Title: Liver proteome changes after hepatocyte-specific NRF2 deletion in adult mice

NRF2 (encoded by Nfe2l2) is the master transcription factor of the antioxidant response, switching on detoxification and glutathione-related genes through antioxidant response elements. In this experiment NRF2 was deleted from hepatocytes in adult mice and whole liver was compared with floxed controls, as part of work on a diet high in fat, fructose and cholesterol.

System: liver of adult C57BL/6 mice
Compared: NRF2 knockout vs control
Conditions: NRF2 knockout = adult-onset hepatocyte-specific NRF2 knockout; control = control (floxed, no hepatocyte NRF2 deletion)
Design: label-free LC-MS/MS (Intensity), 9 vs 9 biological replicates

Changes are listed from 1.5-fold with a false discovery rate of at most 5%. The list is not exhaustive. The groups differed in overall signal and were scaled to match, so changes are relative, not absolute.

Of 1008 proteins compared, none was higher and 2 lower in “NRF2 knockout” than in “control”.

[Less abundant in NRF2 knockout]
gene	protein_id	protein_name	fold_change	same_direction_in
Ces1	Q8VCC2	Liver carboxylesterase 1	20x	4/4
Ugdh	O70475	UDP-glucose 6-dehydrogenase	3.6x	8/8

Two proteins pass the test: liver carboxylesterase 1 and UDP-glucose 6-dehydrogenase, which supplies UDP-glucuronic acid for glucuronidation, are both lower without NRF2. The very large fold for carboxylesterase 1 may be inflated by uneven detection across samples.